**Metabolite changes in mouse bone marrow-derived macrophages after LPS priming and ATP stimulation**

Mouse bone marrow-derived macrophages were primed with 300 ng/ml LPS for 3 h and then exposed to 5 mM extracellular ATP for 45 min, and compared with unstimulated macrophages. ATP acting on the P2X7 receptor of primed macrophages activates the NLRP3 inflammasome, which cleaves caspase-1, releases IL-1β and drives pyroptotic cell death. Polar metabolites were measured by HILIC LC-MS.

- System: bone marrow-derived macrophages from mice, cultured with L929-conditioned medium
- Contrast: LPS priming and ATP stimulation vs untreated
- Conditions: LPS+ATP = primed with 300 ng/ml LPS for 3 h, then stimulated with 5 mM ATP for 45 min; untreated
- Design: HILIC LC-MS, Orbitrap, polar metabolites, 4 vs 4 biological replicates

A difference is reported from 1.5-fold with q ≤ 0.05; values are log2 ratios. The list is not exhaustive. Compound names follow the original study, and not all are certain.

Of 221 compounds tested, 58 were higher and 76 lower in “LPS+ATP” than in “untreated”.

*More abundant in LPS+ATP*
compound	log2_fold_change
IMP	+9.6
AMP	+8.7
Adenosine	+8.3
1,3-Bisphosphoglyceric acid or 2,3-Bisphosphoglyceric acid	+7.5
Hypoxanthine	+7.0
Dihydroxyacetone phosphate	+6.2
Inosine	+5.6
FA 18:1	+5.4
Palmitoleic acid	+5.2
FA 18:2	+4.7
Dihomo-gamma-linolenic acid	+4.6
Clupanodonic acid	+4.6
Eicosenoic acid	+4.5
Ribose phosphate	+4.2
Sedoheptulose 1,7-bisphosphate	+4.1
DHA	+4.0
Phosphoenolpyruvic acid	+3.9
Hexitol	+3.8
9(10)-EpOME or 12(13)-EpOME	+3.7
FA 14:1	+3.6
3-Phosphoglyceric acid or 2-Phosphoglyceric acid	+3.6
N-Formylglycinamide ribonucleotide	+3.5
Glyceric acid	+3.3
Arachidonic acid	+3.1
Glucose 6-phosphate or Fructose 6-phosphate	+3.1
15(S)-HETrE	+3.0
CDP-choline	+2.9
Pentadecanoic acid	+2.6
Margaric acid	+2.6
ADP	+2.5
Xanthine	+2.4
Myristic acid	+2.4
Erythrose 4-phosphate	+2.3
Pyruvic acid	+2.3
CAR 18:2	+2.2
Ornithine	+2.1
Fructose 1,6-bisphosphate	+2.0
6-Phosphogluconic acid	+2.0
GMP	+1.8
5-Hydroxyisouric acid	+1.7
Cystine	+1.6
Riboflavin	+1.6
Palmitic acid	+1.5
ADP-ribose	+1.3
Indole-3-acetic acid or 5-Hydroxyindoleacetaldehyde	+1.3
GDP	+1.1
CAR 16:1	+1.1
CMP	+1.0
Azelaic acid	+1.0
Pantothenic acid	+1.0
5-Methoxytryptophol	+0.9
Argininosuccinic acid	+0.8
Citrulline	+0.8
Lactic acid	+0.8
Adenine	+0.8
Benzoic acid	+0.7
Phenylacetaldehyde	+0.7
Tyrosine	+0.7

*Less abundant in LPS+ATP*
molecule	log2_fold_change
N-Carbamoylaspartic acid	-11.9
NADH	-9.8
Cysteinylglycine	-8.5
dCTP	-7.1
dUMP	-6.2
Glutathione	-5.0
Hypotaurine	-4.9
N-Glycolylneuraminic acid	-4.7
S-Adenosylhomocysteine	-4.0
UDP-xylose	-3.9
Glutathione disulfide	-3.8
Cysteine	-3.8
Phosphocreatine	-3.7
CAR 4:0	-3.7
CMP-N-acetylneuraminic acid	-3.6
Carnitine	-3.1
N-Acetylneuraminic acid	-2.6
Alanylleucine	-2.6
2'-Deoxycytidine	-2.5
CDP	-2.4
NAD+	-2.4
Taurine	-2.4
2-Aminomuconic acid	-2.3
5'-Methylthioadenosine	-2.3
CAR 2:0	-2.3
Acetylcholine or gamma-Butyrobetaine	-2.2
N-Methylethanolamine phosphate	-2.2
Sarcosine	-2.1
Phosphocholine	-2.1
UDP-N-acetylglucosamine or UDP-N-acetylgalactosamine	-2.1
Carnosine	-2.1
Phosphodimethylethanolamine	-2.1
N-Acetylaspartic acid or 2-Amino-3-oxoadipic acid	-2.0
N6,N6,N6-Trimethyllysine	-2.0
N-Acetylserylaspartic acid	-2.0
Glycerol 3-phosphate	-1.9
Cytosine	-1.9
Creatinine	-1.9
ADP-mannose or GDP-fucose or ADP-glucose	-1.8
Xylonic acid or Lyxonic acid	-1.7
Glycerophosphocholine	-1.7
UDP-glucose or UDP-galactose	-1.6
Glucosamine 6-phosphate	-1.6
Man-beta1-4-GlcNAc	-1.6
CAR 14:0	-1.4
Dihydrothymine	-1.4
Deoxyribose 5-phosphate or Deoxyribose 1-phosphate	-1.4
cis-Aconitic acid	-1.4
Dihydroorotic acid	-1.3
CTP	-1.3
Citric acid or Isocitric acid	-1.3
Folic acid	-1.2
N-Acetylglutamic acid	-1.2
Cysteic acid	-1.2
Cytidine	-1.2
Itaconic acid or Mesaconic acid	-1.2
3-Hydroxyisovalerylcarnitine	-1.1
Glycinamide ribonucleotide	-1.1
Adrenochrome or Hippuric acid	-1.1
Thiosulfate	-1.1
CAR 5:1	-1.1
Gulonic acid	-1.0
CMP-N-trimethyl-2-aminoethylphosphonate	-1.0
2-Hydroxyglutaric acid	-1.0
CAR 3:0	-0.9
Trimethylamine N-oxide	-0.9
gamma-Glutamyl-2-aminobutyric acid	-0.9
NADP+	-0.9
CDP-ethanolamine	-0.9
UTP	-0.9
Glutamic acid	-0.9
4-Hydroxyglutamate semialdehyde	-0.9
2-Oxoglutaric acid	-0.9
N-Acetylcystathionine	-0.8
Deoxyuridine	-0.7
Aspartic acid	-0.7

Among the largest increases are the purine metabolites IMP, AMP, adenosine, hypoxanthine and inosine, which may partly reflect breakdown of the large dose of ATP added to the cells, not only cellular metabolism. Free unsaturated fatty acids such as oleic, linoleic, docosahexaenoic and arachidonic acids also rise, as do glycolytic intermediates including dihydroxyacetone phosphate and phosphoenolpyruvate. Glutathione, cysteine, NADH, hypotaurine, taurine and phosphocreatine fall, consistent with oxidative stress and with loss of small molecules through the membrane pores that form during pyroptosis.